== Cortical plate versus ventricular zone in the developing human neocortex (rows 1–197 of 592) ==

Two layers were microdissected from the same specimen of human developing neocortex. The cortical plate holds postmitotic neurons that have migrated outward. The ventricular zone holds dividing radial glial progenitors. Comparing them separates neuronal from progenitor proteins in intact tissue.

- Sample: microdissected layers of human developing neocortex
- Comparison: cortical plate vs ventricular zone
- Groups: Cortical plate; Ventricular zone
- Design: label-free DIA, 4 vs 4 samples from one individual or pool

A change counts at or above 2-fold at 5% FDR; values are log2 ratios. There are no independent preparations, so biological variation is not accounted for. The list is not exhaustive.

Of 2577 proteins tested, 301 were higher and 291 lower in “Cortical plate” than in “Ventricular zone”.

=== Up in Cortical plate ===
- MAPT – Microtubule-associated protein tau: +6.5, 4/4 agree, q=2e-07
- TBR1 – T-box brain protein 1: +5.8, 4/4 agree, q=9e-07
- LMO3 – LIM domain only protein 3: +5.2, 4/4 agree, q=2e-06
- KCTD12 – BTB/POZ domain-containing protein KCTD12: +5.0, 4/4 agree, q=0.0004
- BCL11B – B-cell lymphoma/leukemia 11B: +4.8, 4/4 agree, q=2e-08
- INA – Alpha-internexin: +4.8, 4/4 agree, q=9e-07
- SNAP91 – Clathrin coat assembly protein AP180: +4.6, 4/4 agree, q=2e-07
- EPB41L1 – Band 4.1-like protein 1: +4.6, 4/4 agree, q=1e-06
- SHTN1 – Shootin-1: +4.6, 4/4 agree, q=7e-08
- NBEA – Neurobeachin: +4.5, 4/4 agree, q=7e-09
- CALB2 – Calretinin: +4.4, 4/4 agree, q=0.0005
- CNTN1 – Contactin-1: +4.4, 4/4 agree, q=6e-07
- RALYL – RNA-binding Raly-like protein: +4.4, 4/4 agree, q=6e-06
- XPR1 – Solute carrier family 53 member 1: +4.3, 4/4 agree, q=1e-06
- TP53I11 – Tumor protein p53-inducible protein 11: +4.2, 4/4 agree, q=1e-07
- NDRG1 – Protein NDRG1: +4.1, 4/4 agree, q=7e-06
- GRIK3 – Glutamate receptor ionotropic, kainate 3: +4.1, 4/4 agree, q=8e-06
- BCL11A – BCL11 transcription factor A: +4.1, 4/4 agree, q=1e-08
- AMER2 – APC membrane recruitment protein 2: +3.8, 4/4 agree, q=3e-07
- ZBTB42 – Zinc finger and BTB domain-containing protein 42: +3.8, 4/4 agree, q=7e-05
- DCC – Netrin receptor DCC: +3.8, 4/4 agree, q=0.001
- ZBTB18 – Zinc finger and BTB domain-containing protein 18: +3.8, 4/4 agree, q=2e-06
- ELAVL4 – ELAV-like protein 4: +3.7, 4/4 agree, q=2e-07
- MYO5A – Unconventional myosin-Va: +3.6, 4/4 agree, q=8e-08
- TUBB4A – Tubulin beta-4A chain: +3.6, 4/4 agree, q=6e-07
- SCD5 – Stearoyl-CoA desaturase 5: +3.6, 4/4 agree, q=1e-07
- GAP43 – Neuromodulin: +3.5, 4/4 agree, q=2e-06
- MAPRE3 – Microtubule-associated protein RP/EB family member 3: +3.5, 4/4 agree, q=2e-07
- RBFOX1 – RNA binding protein fox-1 homolog 1: +3.5, 4/4 agree, q=8e-07
- STXBP1 – Syntaxin-binding protein 1: +3.5, 4/4 agree, q=5e-07
- KIDINS220 – Kinase D-interacting substrate of 220 kDa: +3.4, 4/4 agree, q=0.0003
- PGM2L1 – Glucose 1,6-bisphosphate synthase: +3.4, 4/4 agree, q=7e-09
- NECAP1 – Adaptin ear-binding coat-associated protein 1: +3.4, 4/4 agree, q=1e-06
- RBFOX3 – RNA binding protein fox-1 homolog 3: +3.4, 4/4 agree, q=5e-07
- TAGLN3 – Transgelin-3: +3.3, 4/4 agree, q=5e-07
- DNM3 – Dynamin-3: +3.3, 4/4 agree, q=4e-07
- ELAVL3 – ELAV-like protein 3: +3.3, 4/4 agree, q=3e-05
- FAT3 – Protocadherin Fat 3: +3.3, 4/4 agree, q=1e-05
- AKR1C1 – Aldo-keto reductase family 1 member C1: +3.3, 4/4 agree, q=3e-05
- ZEB2 – Zinc finger E-box-binding homeobox 2: +3.2, 4/4 agree, q=8e-08
- CAMK2B – Calcium/calmodulin-dependent protein kinase type II subunit beta: +3.2, 4/4 agree, q=1e-06
- GPD1L – Glycerol-3-phosphate dehydrogenase 1-like protein: +3.2, 4/4 agree, q=1e-07
- RUFY3 – Protein RUFY3: +3.0, 4/4 agree, q=1e-07
- KAZN – Kazrin: +3.0, 4/4 agree, q=2e-05
- NCDN – Neurochondrin: +3.0, 4/4 agree, q=9e-07
- LSM14A – Protein LSM14 homolog A: +3.0, 4/4 agree, q=1e-05
- SEPTIN5 – Septin-5: +3.0, 4/4 agree, q=1e-08
- KALRN – Kalirin: +2.9, 4/4 agree, q=1e-06
- PPP3CB – Serine/threonine-protein phosphatase 2B catalytic subunit beta isoform: +2.9, 4/4 agree, q=9e-05
- SH3GL2 – Endophilin-A1: +2.9, 4/4 agree, q=5e-06
- DCX – Neuronal migration protein doublecortin: +2.9, 4/4 agree, q=8e-08
- OCIAD2 – OCIA domain-containing protein 2: +2.9, 4/4 agree, q=1e-05
- EML1 – Echinoderm microtubule-associated protein-like 1: +2.9, 4/4 agree, q=7e-08
- GPM6A – Neuronal membrane glycoprotein M6-a: +2.8, 4/4 agree, q=7e-06
- TUSC3 – Dolichyl-diphosphooligosaccharide--protein glycosyltransferase subunit TUSC3: +2.8, 4/4 agree, q=4e-08
- ANK3 – Ankyrin-3: +2.8, 4/4 agree, q=1e-05
- TRIO – Triple functional domain protein: +2.8, 4/4 agree, q=6e-06
- NRCAM – Neuronal cell adhesion molecule: +2.7, 4/4 agree, q=4e-05
- SRGAP1 – SLIT-ROBO Rho GTPase-activating protein 1: +2.7, 4/4 agree, q=1e-05
- GNAI1 – Guanine nucleotide-binding protein G(i) subunit alpha-1: +2.7, 4/4 agree, q=5e-07
- SNCA – Alpha-synuclein: +2.7, 4/4 agree, q=8e-07
- PLXNA2 – Plexin-A2: +2.7, 4/4 agree, q=2e-05
- PGAP1 – GPI inositol-deacylase: +2.7, 4/4 agree, q=8e-06
- RBP1 – Retinol-binding protein 1: +2.7, 4/4 agree, q=2e-05
- CTNNA2 – Catenin alpha-2: +2.6, 4/4 agree, q=0.0002
- ELAVL2 – ELAV-like protein 2: +2.6, 4/4 agree, q=0.0005
- AGAP1 – Arf-GAP with GTPase, ANK repeat and PH domain-containing protein 1: +2.6, 4/4 agree, q=0.001
- PRKAR2B – cAMP-dependent protein kinase type II-beta regulatory subunit: +2.6, 4/4 agree, q=8e-08
- PRKACB – cAMP-dependent protein kinase catalytic subunit beta: +2.5, 4/4 agree, q=2e-05
- ATAT1 – Alpha-tubulin N-acetyltransferase 1: +2.5, 4/4 agree, q=4e-07
- UBFD1 – Ubiquitin domain-containing protein UBFD1: +2.5, 4/4 agree, q=0.002
- PHYHIP – Phytanoyl-CoA hydroxylase-interacting protein: +2.4, 4/4 agree, q=9e-05
- CDK5 – Cyclin-dependent kinase 5: +2.4, 4/4 agree, q=2e-07
- MAP2 – Microtubule-associated protein 2: +2.4, 4/4 agree, q=2e-06
- AGAP3 – Arf-GAP with GTPase, ANK repeat and PH domain-containing protein 3: +2.4, 4/4 agree, q=1e-07
- SESTD1 – SEC14 domain and spectrin repeat-containing protein 1: +2.3, 4/4 agree, q=1e-06
- CRMP1 – Dihydropyrimidinase-related protein 1: +2.3, 4/4 agree, q=4e-07
- CEP170 – Centrosomal protein of 170 kDa: +2.3, 4/4 agree, q=8e-08
- CYRIA – CYFIP-related Rac1 interactor A: +2.3, 4/4 agree, q=0.0002
- TUBB3 – Tubulin beta-3 chain: +2.3, 4/4 agree, q=0.0001
- CEP170P1 – Cep170-like protein: +2.3, 4/4 agree, q=1e-07
- CKMT1A – Creatine kinase U-type, mitochondrial: +2.3, 4/4 agree, q=0.02
- ITSN1 – Intersectin-1: +2.3, 4/4 agree, q=5e-06
- PDXP – Chronophin: +2.3, 4/4 agree, q=3e-07
- COTL1 – Coactosin-like protein: +2.3, 4/4 agree, q=1e-05
- DCLK1 – Serine/threonine-protein kinase DCLK1: +2.3, 4/4 agree, q=3e-07
- PHF20L1 – PHD finger protein 20-like protein 1: +2.3, 4/4 agree, q=2e-06
- PITPNC1 – Cytoplasmic phosphatidylinositol transfer protein 1: +2.2, 4/4 agree, q=0.0003
- PDE1A – Dual specificity calcium/calmodulin-dependent 3',5'-cyclic nucleotide phosphodiesterase 1A: +2.2, 4/4 agree, q=6e-06
- SCAMP1 – Secretory carrier-associated membrane protein 1: +2.2, 4/4 agree, q=1e-05
- CORO1A – Coronin-1A: +2.2, 4/4 agree, q=4e-07
- ERC2 – ERC protein 2: +2.1, 4/4 agree, q=8e-07
- ENO2 – Gamma-enolase: +2.1, 4/4 agree, q=6e-07
- ATCAY – Caytaxin: +2.1, 4/4 agree, q=2e-06
- SMARCA2 – SWI/SNF-related matrix-associated actin-dependent regulator of chromatin subfamily A member 2: +2.1, 4/4 agree, q=2e-07
- SEPTIN3 – Neuronal-specific septin-3: +2.1, 4/4 agree, q=8e-08
- SOX5 – Transcription factor SOX-5: +2.1, 4/4 agree, q=3e-07
- AP3B2 – AP-3 complex subunit beta-2: +2.1, 4/4 agree, q=4e-07
- KHDRBS3 – KH domain-containing, RNA-binding, signal transduction-associated protein 3: +2.1, 4/4 agree, q=0.0005

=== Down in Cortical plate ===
- MCM7 – DNA replication licensing factor MCM7: -5.7, 4/4 agree, q=1e-08
- MCM6 – DNA replication licensing factor MCM6: -5.7, 4/4 agree, q=7e-09
- MCM5 – DNA replication licensing factor MCM5: -5.7, 4/4 agree, q=1e-08
- MCM3 – DNA replication licensing factor MCM3: -5.7, 4/4 agree, q=1e-08
- MCM2 – DNA replication licensing factor MCM2: -5.3, 4/4 agree, q=7e-09
- MCM4 – DNA replication licensing factor MCM4: -5.1, 4/4 agree, q=1e-07
- SOX2 – Transcription factor SOX-2: -5.1, 4/4 agree, q=4e-08
- PCNA – Proliferating cell nuclear antigen: -4.5, 4/4 agree, q=2e-07
- UHRF1 – E3 ubiquitin-protein ligase UHRF1: -4.4, 3/3 agree, q=3e-05
- GINS1 – DNA replication complex GINS protein PSF1: -4.4, 3/3 agree, q=6e-07
- CDK1 – Cyclin-dependent kinase 1: -4.4, 4/4 agree, q=1e-07
- SMC4 – Structural maintenance of chromosomes protein 4: -4.4, 4/4 agree, q=7e-05
- NCAPG – Condensin complex subunit 3: -4.1, 4/4 agree, q=0.0001
- POU3F3 – POU domain, class 3, transcription factor 3: -4.0, 4/4 agree, q=7e-07
- PRIM2 – DNA primase large subunit: -3.9, 3/3 agree, q=0.004
- NHERF1 – Na(+)/H(+) exchange regulatory cofactor NHE-RF1: -3.8, 4/4 agree, q=2e-06
- DUT – Deoxyuridine 5'-triphosphate nucleotidohydrolase, mitochondrial: -3.6, 4/4 agree, q=2e-05
- RCN1 – Reticulocalbin-1: -3.6, 4/4 agree, q=1e-07
- TOP2A – DNA topoisomerase 2-alpha: -3.5, 4/4 agree, q=0.001
- SUCLG2 – Succinate--CoA ligase [GDP-forming] subunit beta, mitochondrial: -3.5, 4/4 agree, q=2e-05
- POU3F2 – POU domain, class 3, transcription factor 2: -3.4, 4/4 agree, q=1e-06
- BDH2 – Dehydrogenase/reductase SDR family member 6: -3.3, 4/4 agree, q=2e-07
- PSAT1 – Phosphoserine aminotransferase: -3.3, 4/4 agree, q=3e-08
- AHNAK – Neuroblast differentiation-associated protein AHNAK: -3.2, 4/4 agree, q=0.009
- NES – Nestin: -3.2, 4/4 agree, q=5e-08
- HSPB1 – Heat shock protein beta-1: -3.1, 4/4 agree, q=3e-06
- ZNF219 – Zinc finger protein 219: -3.1, 4/4 agree, q=2e-05
- GOLGA3 – Golgin subfamily A member 3: -3.1, 4/4 agree, q=3e-07
- GFAP – Glial fibrillary acidic protein: -3.1, 4/4 agree, q=8e-08
- SERPINH1 – Serpin H1: -3.0, 4/4 agree, q=3e-07
- GATM – Glycine amidinotransferase, mitochondrial: -3.0, 4/4 agree, q=1e-06
- LIG1 – DNA ligase 1: -3.0, 4/4 agree, q=3e-05
- POLD2 – DNA polymerase delta subunit 2: -3.0, 4/4 agree, q=1e-07
- MSI1 – RNA-binding protein Musashi homolog 1: -3.0, 4/4 agree, q=8e-07
- TAGLN2 – Transgelin-2: -2.9, 4/4 agree, q=2e-06
- KPNA2 – Importin subunit alpha-1: -2.9, 4/4 agree, q=5e-05
- PRPH – Peripherin: -2.9, 4/4 agree, q=2e-05
- PON2 – Serum paraoxonase/arylesterase 2: -2.9, 4/4 agree, q=4e-06
- FLNC – Filamin-C: -2.9, 2/2 agree, q=0.0003
- POLD1 – DNA polymerase delta catalytic subunit: -2.9, 4/4 agree, q=5e-07
- SLC1A3 – Excitatory amino acid transporter 1: -2.9, 4/4 agree, q=8e-05
- PALLD – Palladin: -2.9, 4/4 agree, q=3e-07
- IQGAP2 – Ras GTPase-activating-like protein IQGAP2: -2.8, 4/4 agree, q=9e-07
- UNG – Uracil-DNA glycosylase: -2.8, 4/4 agree, q=4e-07
- UGDH – UDP-glucose 6-dehydrogenase: -2.8, 4/4 agree, q=6e-08
- VIM – Vimentin: -2.8, 4/4 agree, q=1e-07
- FLNA – Filamin-A: -2.8, 4/4 agree, q=8e-08
- HAT1 – Histone acetyltransferase type B catalytic subunit: -2.8, 4/4 agree, q=8e-06
- ANXA6 – Annexin A6: -2.7, 4/4 agree, q=9e-08
- QKI – KH domain-containing RNA-binding protein QKI: -2.7, 4/4 agree, q=2e-07
- TLN1 – Talin-1: -2.7, 4/4 agree, q=1e-07
- TJP1 – Tight junction protein 1: -2.7, 4/4 agree, q=0.0003
- RFC2 – Replication factor C subunit 2: -2.7, 4/4 agree, q=2e-07
- RRM1 – Ribonucleoside-diphosphate reductase large subunit: -2.6, 4/4 agree, q=8e-08
- MSN – Moesin: -2.6, 4/4 agree, q=0.0002
- ITGA2 – Integrin alpha-2: -2.6, 4/4 agree, q=3e-08
- ANXA1 – Annexin A1: -2.6, 4/4 agree, q=0.01
- PTBP1 – Polypyrimidine tract-binding protein 1: -2.6, 4/4 agree, q=1e-05
- DOCK1 – Dedicator of cytokinesis protein 1: -2.6, 2/2 agree, q=0.0001
- CTNNA1 – Catenin alpha-1: -2.6, 4/4 agree, q=2e-07
- SEPTIN9 – Septin-9: -2.6, 4/4 agree, q=3e-08
- AIF1L – Allograft inflammatory factor 1-like: -2.5, 4/4 agree, q=1e-05
- FABP7 – Fatty acid-binding protein, brain: -2.5, 4/4 agree, q=1e-07
- DDAH1 – N(G),N(G)-dimethylarginine dimethylaminohydrolase 1: -2.5, 4/4 agree, q=3e-07
- ITGB8 – Integrin beta-8: -2.5, 4/4 agree, q=6e-05
- MAGI1 – Membrane-associated guanylate kinase, WW and PDZ domain-containing protein 1: -2.5, 4/4 agree, q=3e-06
- SMC2 – Structural maintenance of chromosomes protein 2: -2.4, 4/4 agree, q=2e-05
- EFNB1 – Ephrin-B1: -2.4, 4/4 agree, q=5e-07
- PDLIM1 – PDZ and LIM domain protein 1: -2.4, 4/4 agree, q=1e-07
- ACTN1 – Alpha-actinin-1: -2.4, 4/4 agree, q=4e-06
- RFC1 – Replication factor C subunit 1: -2.4, 4/4 agree, q=2e-06
- SNX5 – Sorting nexin-5: -2.3, 4/4 agree, q=0.0002
- MKI67 – Proliferation marker protein Ki-67: -2.3, 4/4 agree, q=0.0006
- SEPTIN2 – Septin-2: -2.3, 4/4 agree, q=7e-06
- IQGAP1 – Ras GTPase-activating-like protein IQGAP1: -2.3, 4/4 agree, q=2e-06
- PHGDH – D-3-phosphoglycerate dehydrogenase: -2.3, 4/4 agree, q=8e-08
- CRYZ – Quinone oxidoreductase: -2.3, 4/4 agree, q=4e-07
- MCMBP – Mini-chromosome maintenance complex-binding protein: -2.3, 4/4 agree, q=2e-05
- MCAM – Cell surface glycoprotein MUC18: -2.2, 4/4 agree, q=2e-06
- VCL – Vinculin: -2.2, 4/4 agree, q=7e-06
- RFC4 – Replication factor C subunit 4: -2.2, 4/4 agree, q=3e-07
- PGM1 – Phosphoglucomutase-1: -2.2, 4/4 agree, q=6e-07
- MAT2B – Methionine adenosyltransferase 2 subunit beta: -2.2, 4/4 agree, q=5e-08
- BCL7C – B-cell CLL/lymphoma 7 protein family member C: -2.2, 4/4 agree, q=0.0002
- AP3B1 – AP-3 complex subunit beta-1: -2.2, 4/4 agree, q=2e-06
- FEN1 – Flap endonuclease 1: -2.1, 4/4 agree, q=0.0001
- DNAJC9 – DnaJ homolog subfamily C member 9: -2.1, 4/4 agree, q=4e-07
- PLIN3 – Perilipin-3: -2.1, 4/4 agree, q=1e-07
- RFC5 – Replication factor C subunit 5: -2.1, 4/4 agree, q=6e-07
- MSH6 – DNA mismatch repair protein Msh6: -2.1, 4/4 agree, q=7e-07
- RBBP7 – Histone-binding protein RBBP7: -2.1, 4/4 agree, q=4e-06
- PHIP – PH-interacting protein: -2.1, 4/4 agree, q=9e-07
- RFC3 – Replication factor C subunit 3: -2.1, 4/4 agree, q=1e-06
- PUS7 – Pseudouridylate synthase 7 homolog: -2.1, 4/4 agree, q=1e-05
- ANXA5 – Annexin A5: -2.0, 4/4 agree, q=4e-07
- ARVCF – Splicing regulator ARVCF: -2.0, 4/4 agree, q=5e-07
- ITGB1 – Integrin beta-1: -2.0, 4/4 agree, q=3e-07
- ABAT – 4-aminobutyrate aminotransferase, mitochondrial: -2.0, 4/4 agree, q=0.0003

The cortical plate side is rich in markers of deep-layer and early neurons, such as TBR1, BCL11B (CTIP2), tau, alpha-internexin, GAP43 and ELAVL4. The ventricular zone side carries the proliferation machinery: the whole MCM2-7 helicase, PCNA, CDK1, TOP2A and UHRF1, along with the progenitor factors SOX2, POU3F2, POU3F3 and nestin. The aliquots are technical repeats from one specimen, so differences between individuals cannot be assessed.